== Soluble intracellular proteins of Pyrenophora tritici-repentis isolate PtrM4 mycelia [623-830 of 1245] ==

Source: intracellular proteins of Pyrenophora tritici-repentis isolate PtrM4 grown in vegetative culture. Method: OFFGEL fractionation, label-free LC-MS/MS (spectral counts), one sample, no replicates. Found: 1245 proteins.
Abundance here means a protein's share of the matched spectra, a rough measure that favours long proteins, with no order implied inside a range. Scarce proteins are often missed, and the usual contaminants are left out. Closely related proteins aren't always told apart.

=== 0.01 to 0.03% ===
Pyrenophora tritici-repentis eukaryotic translation initiation factor 2 subunit beta (313 aa) (PTRT_00040); Pyrenophora tritici-repentis AP-1 complex subunit gamma-1 (845 aa) (PTRT_00081); Pyrenophora tritici-repentis conserved hypothetical protein (448 aa) (PTRT_00189); Pyrenophora tritici-repentis phenylalanyl-tRNA synthetase beta chain (594 aa) (PTRT_00196); Pyrenophora tritici-repentis carbonic anhydrase (232 aa) (PTRT_00259); Pyrenophora tritici-repentis NADH-cytochrome b5 reductase 3 (285 aa) (PTRT_00312); Pyrenophora tritici-repentis conserved hypothetical protein (295 aa) (PTRT_00315); Pyrenophora tritici-repentis glutathione S-transferase II (268 aa) (PTRT_00333); Pyrenophora tritici-repentis hypothetical protein (133 aa) (PTRT_00344); Pyrenophora tritici-repentis FK506-binding protein 3 (498 aa) (PTRT_00350); Pyrenophora tritici-repentis transcriptional regulator (232 aa) (PTRT_00377); Pyrenophora tritici-repentis FAD dependent oxidoreductase (474 aa) (PTRT_00391); Pyrenophora tritici-repentis tyrocidine synthetase 1 (1283 aa) (PTRT_00447); Pyrenophora tritici-repentis CORD and CS domain containing protein (317 aa) (PTRT_00574); Pyrenophora tritici-repentis actin (197 aa) (PTRT_00579); Pyrenophora tritici-repentis protein transport protein sec13 (304 aa) (PTRT_00675); Pyrenophora tritici-repentis 60S ribosomal protein L10a (218 aa) (PTRT_00749); Pyrenophora tritici-repentis adenylyl-sulfate kinase (208 aa) (PTRT_00771); Pyrenophora tritici-repentis conserved hypothetical protein (70 aa) (PTRT_00802); Pyrenophora tritici-repentis U1 snRNP-associated protein Usp104 (777 aa) (PTRT_00833); Pyrenophora tritici-repentis branched-chain-amino-acid aminotransferase (415 aa) (PTRT_00844); Pyrenophora tritici-repentis calcium-independent protein kinase C (1177 aa) (PTRT_00868); Pyrenophora tritici-repentis homogentisate 1,2-dioxygenase (475 aa) (PTRT_00880); Pyrenophora tritici-repentis fumarylacetoacetate hydrolase FahA (436 aa) (PTRT_00881); Pyrenophora tritici-repentis CIA30 family protein (254 aa) (PTRT_00907); Pyrenophora tritici-repentis aldehyde dehydrogenase (500 aa) (PTRT_00933).
Pyrenophora tritici-repentis NMDA receptor-regulated protein 1 (833 aa) (PTRT_00941); Pyrenophora tritici-repentis conserved hypothetical protein (434 aa) (PTRT_00946); Pyrenophora tritici-repentis DNAJ heat shock family protein (373 aa) (PTRT_00958); Pyrenophora tritici-repentis 60S ribosomal protein L33 (110 aa) (PTRT_01009); Pyrenophora tritici-repentis S-phase kinase-associated protein 1A (171 aa) (PTRT_01082); Pyrenophora tritici-repentis 3-oxoacyl-(acyl-carrier-protein) reductase (253 aa) (PTRT_01112); Pyrenophora tritici-repentis 5-proFAR isomerase (259 aa) (PTRT_01136); Pyrenophora tritici-repentis conserved hypothetical protein (247 aa) (PTRT_01182); Pyrenophora tritici-repentis conserved hypothetical protein (232 aa) (PTRT_01224); Pyrenophora tritici-repentis glycogen synthase kinase-3 beta (399 aa) (PTRT_01244); Pyrenophora tritici-repentis fructose-1,6-bisphosphatase (351 aa) (PTRT_01448); Pyrenophora tritici-repentis SWI-SNF complex subunit (BAF60b) (492 aa) (PTRT_01457); Pyrenophora tritici-repentis lysophospholipase 3 precursor (576 aa) (PTRT_01484); Pyrenophora tritici-repentis NAD dependent epimerase/dehydratase family protein (327 aa) (PTRT_01568); Pyrenophora tritici-repentis 26S proteasome non-ATPase regulatory subunit 8 (351 aa) (PTRT_01765); Pyrenophora tritici-repentis protein transport protein Sec24 (879 aa) (PTRT_01772); Pyrenophora tritici-repentis hypothetical protein (129 aa) (PTRT_01914); Pyrenophora tritici-repentis ubiquitin-conjugating enzyme E2-16 kDa (148 aa) (PTRT_01980); Pyrenophora tritici-repentis neuronal-specific septin-3 (376 aa) (PTRT_02185); Pyrenophora tritici-repentis 26S proteasome non-ATPase regulatory subunit 11 (424 aa) (PTRT_02207); Pyrenophora tritici-repentis hypothetical protein (323 aa) (PTRT_02244); Pyrenophora tritici-repentis beta-galactosidase (610 aa) (PTRT_02323); Pyrenophora tritici-repentis mitochondrial precursor proteins import receptor (629 aa) (PTRT_02336); Pyrenophora tritici-repentis carboxypeptidase S1 (581 aa) (PTRT_02410); Pyrenophora tritici-repentis conserved hypothetical protein (316 aa) (PTRT_02451); Pyrenophora tritici-repentis sorbose reductase SOU1 (277 aa) (PTRT_02459).
Pyrenophora tritici-repentis bleomycin hydrolase (513 aa) (PTRT_02484); Pyrenophora tritici-repentis conserved hypothetical protein (122 aa) (PTRT_02568); Pyrenophora tritici-repentis malate dehydrogenase (361 aa) (PTRT_02582); Pyrenophora tritici-repentis dipeptidase domain containing protein (523 aa) (PTRT_02595); Pyrenophora tritici-repentis multiprotein-bridging factor 1 (159 aa) (PTRT_02685); Pyrenophora tritici-repentis glycerol-3-phosphate dehydrogenase (418 aa) (PTRT_02795); Pyrenophora tritici-repentis conserved hypothetical protein (213 aa) (PTRT_02796); Pyrenophora tritici-repentis structural constituent of cytoskeleton (365 aa) (PTRT_02852); Pyrenophora tritici-repentis conserved hypothetical protein (384 aa) (PTRT_02862); Pyrenophora tritici-repentis conserved hypothetical protein (275 aa) (PTRT_02975); Pyrenophora tritici-repentis ATP phosphoribosyltransferase (348 aa) (PTRT_02976); Pyrenophora tritici-repentis aminopeptidase Y precursor (510 aa) (PTRT_03027); Pyrenophora tritici-repentis conserved hypothetical protein (314 aa) (PTRT_03084); Pyrenophora tritici-repentis carboxypeptidase Y precursor (488 aa) (PTRT_03125); Pyrenophora tritici-repentis T-complex protein 1 subunit eta (560 aa) (PTRT_03220); Pyrenophora tritici-repentis phosphatidylinositol transfer protein CSR1 (461 aa) (PTRT_03232); Pyrenophora tritici-repentis histone H2B (139 aa) (PTRT_03279); Pyrenophora tritici-repentis ADP-ribosylation factor-binding protein GGA1 (645 aa) (PTRT_03328); Pyrenophora tritici-repentis 40S ribosomal protein S26E (123 aa) (PTRT_03385); Pyrenophora tritici-repentis proteasome subunit alpha type-1 (257 aa) (PTRT_03438); Pyrenophora tritici-repentis conserved hypothetical protein (335 aa) (PTRT_03563); Pyrenophora tritici-repentis high affinity glucose transporter (703 aa) (PTRT_03598); Pyrenophora tritici-repentis conserved hypothetical protein (752 aa) (PTRT_03627); Pyrenophora tritici-repentis carboxypeptidase S1 (589 aa) (PTRT_03640); Pyrenophora tritici-repentis cellular nucleic acid binding protein (190 aa) (PTRT_03664); Pyrenophora tritici-repentis conserved hypothetical protein (1469 aa) (PTRT_03666).
Pyrenophora tritici-repentis GTP-binding protein ypt1 (202 aa) (PTRT_03728); Pyrenophora tritici-repentis UBA/TS-N domain containing protein (1365 aa) (PTRT_03731); Pyrenophora tritici-repentis conserved hypothetical protein (574 aa) (PTRT_03791); Pyrenophora tritici-repentis Poly(A)+ RNA export protein (363 aa) (PTRT_03836); Pyrenophora tritici-repentis endosulphine family protein (148 aa) (PTRT_03840); Pyrenophora tritici-repentis hypothetical protein (415 aa) (PTRT_03957); Pyrenophora tritici-repentis plasma membrane ATPase (978 aa) (PTRT_04005); Pyrenophora tritici-repentis conserved hypothetical protein (794 aa) (PTRT_04120); Pyrenophora tritici-repentis 60S acidic ribosomal protein P1 (113 aa) (PTRT_04172); Pyrenophora tritici-repentis conserved hypothetical protein (171 aa) (PTRT_04213); Pyrenophora tritici-repentis conserved hypothetical protein (171 aa) (PTRT_04221); Pyrenophora tritici-repentis copper radical oxidase (924 aa) (PTRT_04261); Pyrenophora tritici-repentis acyl-coenzyme A oxidase 1 (695 aa) (PTRT_04336); Pyrenophora tritici-repentis protein phosphatase 2C isoform gamma (447 aa) (PTRT_04337); Pyrenophora tritici-repentis chorismate synthase (413 aa) (PTRT_04375); Pyrenophora tritici-repentis GTPase activating protein Sec23a (777 aa) (PTRT_04435); Pyrenophora tritici-repentis proline iminopeptidase (1504 aa) (PTRT_04559); Pyrenophora tritici-repentis conserved hypothetical protein (587 aa) (PTRT_04672); Pyrenophora tritici-repentis deubiquitination-protection protein dph1 (461 aa) (PTRT_04707); Pyrenophora tritici-repentis quinone oxidoreductase (340 aa) (PTRT_04708); Pyrenophora tritici-repentis zinc knuckle domain containing protein (216 aa) (PTRT_04809); Pyrenophora tritici-repentis host-selective toxin (115 aa) (PTRT_04889); Pyrenophora tritici-repentis RNA-binding La domain containing protein (451 aa) (PTRT_04927); Pyrenophora tritici-repentis ThiJ/PfpI family protein (230 aa) (PTRT_04958); Pyrenophora tritici-repentis eukaryotic translation initiation factor 5B (1032 aa) (PTRT_05003); Pyrenophora tritici-repentis phasmid Socket Absent family protein (691 aa) (PTRT_05109).
Pyrenophora tritici-repentis septin-7 (459 aa) (PTRT_05200); Pyrenophora tritici-repentis 60S ribosomal protein L37a (93 aa) (PTRT_05398); Pyrenophora tritici-repentis DNA-directed RNA polymerase subunit D (335 aa) (PTRT_05575); Pyrenophora tritici-repentis ubiquitin-conjugating enzyme E2 N (150 aa) (PTRT_05597); Pyrenophora tritici-repentis hypothetical protein (824 aa) (PTRT_05652); Pyrenophora tritici-repentis eukaryotic translation initiation factor 1A (159 aa) (PTRT_05711); Pyrenophora tritici-repentis ubiquitin-protein ligase E4 (472 aa) (PTRT_05762); Pyrenophora tritici-repentis XPG N-terminal domain containing protein (741 aa) (PTRT_05836); Pyrenophora tritici-repentis guanosine-diphosphatase (580 aa) (PTRT_05946); Pyrenophora tritici-repentis hypothetical protein (245 aa) (PTRT_06121); Pyrenophora tritici-repentis TPR repeat-containing protein (871 aa) (PTRT_06159); Pyrenophora tritici-repentis acyl-protein thioesterase 1 (239 aa) (PTRT_06177); Pyrenophora tritici-repentis class I alpha-mannosidase 1A (943 aa) (PTRT_06326); Pyrenophora tritici-repentis hypothetical protein (345 aa) (PTRT_06332); Pyrenophora tritici-repentis metacaspase (437 aa) (PTRT_06382); Pyrenophora tritici-repentis acetylcholinesterase precursor (551 aa) (PTRT_06433); Pyrenophora tritici-repentis 26S proteasome regulatory subunit RPN7 (486 aa) (PTRT_06493); Pyrenophora tritici-repentis proteasome subunit alpha type-4 (254 aa) (PTRT_06533); Pyrenophora tritici-repentis riboflavin kinase (214 aa) (PTRT_06537); Pyrenophora tritici-repentis zinc-binding oxidoreductase ToxD (343 aa) (PTRT_06597); Pyrenophora tritici-repentis predicted protein (239 aa) (PTRT_06752); Pyrenophora tritici-repentis hypothetical protein (420 aa) (PTRT_06792); Pyrenophora tritici-repentis eukaryotic peptide chain release factor GTP-binding subunit (719 aa) (PTRT_06805); Pyrenophora tritici-repentis PH domain containing protein (476 aa) (PTRT_06809); Pyrenophora tritici-repentis 4-nitrophenylphosphatase (305 aa) (PTRT_06909); Pyrenophora tritici-repentis predicted protein (231 aa) (PTRT_06956).
Pyrenophora tritici-repentis coatomer subunit gamma (917 aa) (PTRT_06960); Pyrenophora tritici-repentis hypothetical protein (154 aa) (PTRT_07008); Pyrenophora tritici-repentis 2-succinylbenzoate-CoA ligase (556 aa) (PTRT_07060); Pyrenophora tritici-repentis nuclear movement protein (191 aa) (PTRT_07129); Pyrenophora tritici-repentis conserved hypothetical protein (119 aa) (PTRT_07132); Pyrenophora tritici-repentis ubiquitin carboxyl-terminal hydrolase 10 (871 aa) (PTRT_07201); Pyrenophora tritici-repentis 3-hydroxyisobutyrate dehydrogenase, mitochondrial precursor (434 aa) (PTRT_07213); Pyrenophora tritici-repentis D-arabinitol 2-dehydrogenase (236 aa) (PTRT_07235); Pyrenophora tritici-repentis hypothetical protein (442 aa) (PTRT_07320); Pyrenophora tritici-repentis phosphoribosylaminoimidazole-succinocarboxamide synthase (302 aa) (PTRT_07327); Pyrenophora tritici-repentis NIPSNAP family protein (337 aa) (PTRT_07341); Pyrenophora tritici-repentis 60S ribosomal protein L37 (95 aa) (PTRT_07408); Pyrenophora tritici-repentis glycylpeptide N-tetradecanoyltransferase (554 aa) (PTRT_07476); Pyrenophora tritici-repentis conserved hypothetical protein (186 aa) (PTRT_07541); Pyrenophora tritici-repentis YjeF domain containing protein (326 aa) (PTRT_07561); Pyrenophora tritici-repentis carbamoyl-phosphate synthase arginine-specific large chain (1172 aa) (PTRT_07586); Pyrenophora tritici-repentis NAD dependent epimerase/dehydratase family protein (378 aa) (PTRT_07614); Pyrenophora tritici-repentis conserved hypothetical protein (104 aa) (PTRT_07790); Pyrenophora tritici-repentis methylmalonate-semialdehyde dehydrogenase, mitochondrial precursor (544 aa) (PTRT_07999); Pyrenophora tritici-repentis conserved hypothetical protein (214 aa) (PTRT_08089); Pyrenophora tritici-repentis T-complex protein 1 subunit delta (532 aa) (PTRT_08118); Pyrenophora tritici-repentis hypothetical protein (157 aa) (PTRT_08159); Pyrenophora tritici-repentis ser/Thr protein phosphatase family (622 aa) (PTRT_08174); Pyrenophora tritici-repentis 40S ribosomal protein S28 (69 aa) (PTRT_08187); Pyrenophora tritici-repentis 12-oxophytodienoate reductase 1 (367 aa) (PTRT_08249); Pyrenophora tritici-repentis conserved hypothetical protein (419 aa) (PTRT_08369).
Pyrenophora tritici-repentis riboflavin synthase alpha chain (237 aa) (PTRT_08478); Pyrenophora tritici-repentis conserved hypothetical protein (94 aa) (PTRT_08515); Pyrenophora tritici-repentis dolichol-phosphate mannosyltransferase (245 aa) (PTRT_08638); Pyrenophora tritici-repentis short chain dehydrogenase (306 aa) (PTRT_08736); Pyrenophora tritici-repentis eukaryotic translation initiation factor 2 subunit 3 (501 aa) (PTRT_08789); Pyrenophora tritici-repentis conserved hypothetical protein (166 aa) (PTRT_08803); Pyrenophora tritici-repentis ribose-5-phosphate isomerase (285 aa) (PTRT_08824); Pyrenophora tritici-repentis conserved hypothetical protein (435 aa) (PTRT_08868); Pyrenophora tritici-repentis T-complex protein 1 subunit alpha (571 aa) (PTRT_08879); Pyrenophora tritici-repentis conserved hypothetical protein (155 aa) (PTRT_08925); Pyrenophora tritici-repentis glycolipid 2-alpha-mannosyltransferase (405 aa) (PTRT_08964); Pyrenophora tritici-repentis ubiquitin-activating enzyme E1 (1047 aa) (PTRT_08990); Pyrenophora tritici-repentis conserved hypothetical protein (249 aa) (PTRT_09054); Pyrenophora tritici-repentis ras-like protein (212 aa) (PTRT_09136); Pyrenophora tritici-repentis homocitrate synthase (486 aa) (PTRT_09175); Pyrenophora tritici-repentis isopentenyl-diphosphate Delta-isomerase 1 (307 aa) (PTRT_09176); Pyrenophora tritici-repentis 26S proteasome regulatory subunit RPN1 (135 aa) (PTRT_09187); Pyrenophora tritici-repentis NADPH-cytochrome P450 reductase (697 aa) (PTRT_09191); Pyrenophora tritici-repentis GPI-anchored cell wall beta-1,3-endoglucanase EglC (411 aa) (PTRT_09194); Pyrenophora tritici-repentis epoxide hydrolase (348 aa) (PTRT_09376); Pyrenophora tritici-repentis peroxisomal 2,4-dienoyl-CoA reductase (306 aa) (PTRT_09620); Pyrenophora tritici-repentis CCR4-NOT complex associated factor Caf16p (289 aa) (PTRT_09757); Pyrenophora tritici-repentis cyanate hydratase (202 aa) (PTRT_09938); Pyrenophora tritici-repentis hypothetical protein (359 aa) (PTRT_09979); Pyrenophora tritici-repentis mannose-6-phosphate isomerase (456 aa) (PTRT_09998); Pyrenophora tritici-repentis tubulin-tyrosine ligase family protein (348 aa) (PTRT_10062).
Pyrenophora tritici-repentis Hsp70 family protein (696 aa) (PTRT_10169); Pyrenophora tritici-repentis conserved hypothetical protein (371 aa) (PTRT_10246); Pyrenophora tritici-repentis 60S ribosomal protein L34-B (115 aa) (PTRT_10319); Pyrenophora tritici-repentis extradiol ring-cleavage dioxygenase (281 aa) (PTRT_10368); Pyrenophora tritici-repentis translationally-controlled tumor protein (170 aa) (PTRT_10474); Pyrenophora tritici-repentis conserved hypothetical protein (180 aa) (PTRT_10528); Pyrenophora tritici-repentis 2,5-diketo-D-gluconic acid reductase A (289 aa) (PTRT_10644); Pyrenophora tritici-repentis ThiJ/PfpI family protein (253 aa) (PTRT_10645); Pyrenophora tritici-repentis pyrazinamidase/nicotinamidase (149 aa) (PTRT_10687); Pyrenophora tritici-repentis phenylalanyl-tRNA synthetase alpha chain (540 aa) (PTRT_10750); Pyrenophora tritici-repentis T-complex protein 1 subunit theta (487 aa) (PTRT_10820); Pyrenophora tritici-repentis neutral alpha-glucosidase AB precursor (1067 aa) (PTRT_10838); Pyrenophora tritici-repentis NADH pyrophosphatase (395 aa) (PTRT_11000); Pyrenophora tritici-repentis RNA-binding protein (615 aa) (PTRT_11004); Pyrenophora tritici-repentis hypothetical protein (421 aa) (PTRT_11040); Pyrenophora tritici-repentis 2-nitropropane dioxygenase (358 aa) (PTRT_11050); Pyrenophora tritici-repentis monoxygenase (487 aa) (PTRT_11147); Pyrenophora tritici-repentis RNA polymerase II accessory factor (422 aa) (PTRT_11164); Pyrenophora tritici-repentis long-chain-fatty-acid-CoA ligase 1 (698 aa) (PTRT_11194); Pyrenophora tritici-repentis acyl-CoA desaturase (Delta(9)-desaturase (449 aa) (PTRT_11197); Pyrenophora tritici-repentis UBA domain containing protein Mud1 (454 aa) (PTRT_11253); Pyrenophora tritici-repentis leucine aminopeptidase 2 (390 aa) (PTRT_11275); Pyrenophora tritici-repentis arf GTPase activating protein (478 aa) (PTRT_11298); Pyrenophora tritici-repentis conserved hypothetical protein (91 aa) (PTRT_11392); Pyrenophora tritici-repentis Sulfide:quinone oxidoreductase, mitochondrial precursor (453 aa) (PTRT_11601); Pyrenophora tritici-repentis oligosaccharyltransferase alpha subunit (496 aa) (PTRT_11666).